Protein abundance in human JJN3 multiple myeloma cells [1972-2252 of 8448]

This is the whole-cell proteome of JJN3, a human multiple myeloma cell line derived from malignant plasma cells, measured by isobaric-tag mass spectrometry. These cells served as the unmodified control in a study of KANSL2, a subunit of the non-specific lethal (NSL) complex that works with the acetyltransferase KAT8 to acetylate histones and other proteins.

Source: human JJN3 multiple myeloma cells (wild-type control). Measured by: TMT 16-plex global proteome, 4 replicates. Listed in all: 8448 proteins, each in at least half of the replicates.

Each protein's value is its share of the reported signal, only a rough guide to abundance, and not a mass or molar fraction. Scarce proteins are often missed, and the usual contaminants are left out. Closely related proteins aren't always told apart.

Symbol,Accession,Abundance (ppm)
GPD1L,Q8N335,140
CKAP2,Q8WWK9,140
LPCAT1,Q8NF37,140
ATP11C,Q8NB49,140
ITGA4,P13612,140
SARS2,Q9NP81,140
NAA50,Q9GZZ1,140
COG1,Q8WTW3,140
NFX1,Q12986,140
CDYL,Q9Y232,140
BUB3,O43684,140
PELP1,Q8IZL8,140
NEMF,O60524,140
ITPA,Q9BY32,140
CALCOCO1,Q9P1Z2,140
CHAF1A,Q13111,140
PPP6R2,O75170,140
PBXIP1,Q96AQ6,140
RPS16,P62249,140
ANAPC1,Q9H1A4,140
ARFGAP2,Q8N6H7,140
LPIN1,Q14693,140
PKN1,Q16512,140
RPS24,P62847,140
ZNF609,O15014,140
AK3,Q9UIJ7,140
SVIL,O95425,140
PIK3C3,Q8NEB9,140
GCDH,Q92947,140
UTP4,Q969X6,140
CUL5,Q93034,140
ARID2,Q68CP9,140
GPD2,P43304,140
ECSIT,Q9BQ95,140
SCAF1,Q9H7N4,140
ITGB5,P18084,140
EHMT2,Q96KQ7,140
OSBPL3,Q9H4L5,140
SP100,P23497,140
HMCES,Q96FZ2,140
ALDH9A1,P49189,140
BUB1B,O60566,140
CAT,P04040,140
TRMT6,Q9UJA5,140
IMPA1,P29218,140
EIF3I,Q13347,140
XPNPEP1,Q9NQW7,140
DEF6,Q9H4E7,140
PGRMC2,O15173,140
RIOX2,Q8IUF8,140
TAF2,Q6P1X5,140
MCM3AP,O60318,140
RAC1,P63000,140
MRPS9,P82933,140
ASAH1,Q13510,140
DGLUCY,Q7Z3D6,140
RTF2,Q9BY42,140
STUB1,Q9UNE7,140
TXNRD1,Q16881,140
MRPS23,Q9Y3D9,140
ANKHD1,Q8IWZ3,140
GNL3L,Q9NVN8,140
RBM17,Q96I25,140
PPFIA1,Q13136,140
UTP18,Q9Y5J1,140
TPM4,P67936,140
WDR11,Q9BZH6,140
GPRIN1,Q7Z2K8,140
PDK1,Q15118,140
RAI1,Q7Z5J4,140
XPC,Q01831,140
MIA2,Q96PC5,140
DNAJC21,Q5F1R6,140
SWAP70,Q9UH65,140
EXOC8,Q8IYI6,140
DBR1,Q9UK59,140
MRPS5,P82675,140
POMP,Q9Y244,140
HSPA14,Q0VDF9,140
INSR,P06213,140
BACC1,Q8IXM2,140
GFM2,Q969S9,140
HAUS6,Q7Z4H7,140
PPAN,Q9NQ55,140
COPS5,Q92905,140
PPIP5K2,O43314,140
THADA,Q6YHU6,140
TTC33,Q6PID6,140
HM13,Q8TCT9,140
PMM2,O15305,140
DNAJC10,Q8IXB1,140
SLC25A22,Q9H936,140
AGFG1,P52594,140
SEC24A,O95486,140
COG2,Q14746,140
LRRC41,Q15345,140
ANKMY2,Q8IV38,140
FERMT3,Q86UX7,140
ATXN10,Q9UBB4,140
MTPAP,Q9NVV4,140
MLEC,Q14165,140
MBP,P02686,140
RAP1A,P62834,140
EIF5A/EIF5AL1,P63241,140
CSTB,P04080,140
MRM3,Q9HC36,140
RPAP3,Q9H6T3,140
SSNA1,O43805,140
CHP1,Q99653,140
ABT1,Q9ULW3,140
ECI2,O75521,140
IDH3A,P50213,140
MBNL1,Q9NR56,140
TMX1,Q9H3N1,140
PRCC,Q92733,140
C17orf75,Q9HAS0,140
TBC1D15,Q8TC07,140
TRAPPC8,Q9Y2L5,140
MIF4GD,A9UHW6,140
SRGAP2,O75044,140
MRPL39,Q9NYK5,140
CEP131,Q9UPN4,140
NLN,Q9BYT8,140
GBP2,P32456,140
ZNF687,Q8N1G0,140
ITSN1,Q15811,140
HSF1,Q00613,140
RBBP5,Q15291,140
TRAFD1,O14545,140
NOC2L,Q9Y3T9,140
LBR,Q14739,130
SACS,Q9NZJ4,130
AGMAT,Q9BSE5,130
NUDCD1,Q96RS6,130
UBA5,Q9GZZ9,130
CABIN1,Q9Y6J0,130
IL32,P24001,130
MAT2B,Q9NZL9,130
NDUFS8,O00217,130
MFAP1,P55081,130
ALDH6A1,Q02252,130
RFC1,P35251,130
MRPS22,P82650,130
GOLIM4,O00461,130
NR3C1,P04150,130
MMAA,Q8IVH4,130
ZNF622,Q969S3,130
RPTOR,Q8N122,130
SMN1,Q16637,130
TBL3,Q12788,130
SLC12A2,P55011,130
MRPL24,Q96A35,130
TEFM,Q96QE5,130
GDI1,P31150,130
DHX16,O60231,130
AGPAT3,Q9NRZ7,130
INF2,Q27J81,130
NAA35,Q5VZE5,130
BYSL,Q13895,130
WDR74,Q6RFH5,130
ACOX1,Q15067,130
WDR46,O15213,130
FRG1,Q14331,130
MESD,Q14696,130
KMT2C,Q8NEZ4,130
IGF1R,P08069,130
SCAF11,Q99590,130
BACH1,O14867,130
STK26,Q8NBY1,130
WAS,P42768,130
NEPRO,Q6NW34,130
TUBGCP3,Q96CW5,130
CCDC50,Q8IVM0,130
ATP5PD,O75947,130
TRAPPC9,Q96Q05,130
CDC27,P30260,130
STK24,Q9Y6E0,130
RPL21,P46778,130
CXorf38,Q8TB03,130
ANKRD27,Q96NW4,130
SMG8,Q8ND04,130
TFG,Q92734,130
WDR36,Q8NI36,130
SBNO1,A3KN83,130
LAMTOR5,O43504,130
NFIL3,Q16649,130
ADK,P55263,130
NSD1,Q96L73,130
LRRC40,Q9H9A6,130
SRA1,Q9HD15,130
CLCC1,Q96S66,130
MRPL46,Q9H2W6,130
SRSF11,Q05519,130
N4BP1,O75113,130
RNF169,Q8NCN4,130
TAF1,P21675,130
LARP7,Q4G0J3,130
PSMA7,O14818,130
IWS1,Q96ST2,130
EWSR1,Q01844,130
GSTO1,P78417,130
SUCLG1,P53597,130
ATAD5,Q96QE3,130
PHF6,Q8IWS0,130
NAPA,P54920,130
IDH3G,P51553,130
CUL2,Q13617,130
RREB1,Q92766,130
SEC11C,Q9BY50,130
RPL31,P62899,130
DOCK11,Q5JSL3,130
HGS,O14964,130
LRRC57,Q8N9N7,130
MT-CO2,P00403,130
ECI1,P42126,130
PUM2,Q8TB72,130
RNF40,O75150,130
RIOK2,Q9BVS4,130
TMED2,Q15363,130
POM121,Q96HA1,130
IDH1,O75874,130
RNASEH2A,O75792,130
SSBP1,Q04837,130
BAZ2A,Q9UIF9,130
SMPD4,Q9NXE4,130
L3MBTL3,Q96JM7,130
DGKH,Q86XP1,130
RCL1,Q9Y2P8,130
ETFDH,Q16134,130
FAM91A1,Q658Y4,130
FNBP4,Q8N3X1,130
STIM1,Q13586,130
ZC3H7B,Q9UGR2,130
PTPN11,Q06124,130
RAB10,P61026,130
SPATS2,Q86XZ4,130
RCC1L,Q96I51,130
RALY,Q9UKM9,130
NFATC2,Q13469,130
TM9SF3,Q9HD45,130
CHMP7,Q8WUX9,130
TIAL1,Q01085,130
CNPY3,Q9BT09,130
CNOT2,Q9NZN8,130
GBE1,Q04446,130
PPP1CB,P62140,130
NAP1L4,Q99733,130
CD320,Q9NPF0,130
MIX23,Q4VC31,130
MCCC1,Q96RQ3,130
CWC22,Q9HCG8,130
PUS1,Q9Y606,130
DOT1L,Q8TEK3,130
NDUFAF4,Q9P032,130
EIF4ENIF1,Q9NRA8,130
SZT2,Q5T011,130
ANKRD28,O15084,130
PLIN3,O60664,130
PSMG1,O95456,130
MINK1,Q8N4C8,130
CWF19L1,Q69YN2,130
BMP2K,Q9NSY1,130
GUF1,Q8N442,130
PHF21A,Q96BD5,130
UBN2,Q6ZU65,130
FAT1,Q14517,130
INO80,Q9ULG1,130
PSMG2,Q969U7,130
PEX14,O75381,130
DDX56,Q9NY93,130
RPS17,P08708,130
PHRF1,Q9P1Y6,130
CSK,P41240,130
STT3B,Q8TCJ2,130
STRBP,Q96SI9,130
PM20D2,Q8IYS1,130
TRIM56,Q9BRZ2,130
ELF1,P32519,130
EIF2B4,Q9UI10,130
TGOLN2,O43493,130
RGS14,O43566,130